## Equus caballus SH3KBP1 SH3 domain containing kinase binding protein 1

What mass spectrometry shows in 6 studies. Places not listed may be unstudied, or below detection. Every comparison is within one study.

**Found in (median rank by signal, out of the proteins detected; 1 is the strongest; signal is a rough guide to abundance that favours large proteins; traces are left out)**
left ventricle — no. 570 of 3600 (2 studies, 530 to 610)
right ventricle — no. 800 of 4600 (1 study)
myofibroblasts — no. 710 of 3200 (1 study)
right atrium — no. 890 of 3900 (2 studies, 800 to 980)
left atrium — no. 850 of 3100 (3 studies, 830 to 1200)
articular cartilage — no. 1400 of 3000 (1 study)
superficial digital flexor tendon — no. 2600 of 4600 (1 study)
deep digital flexor tendon — no. 2400 of 3900 (1 study)
common digital extensor tendon — no. 2500 of 3800 (1 study)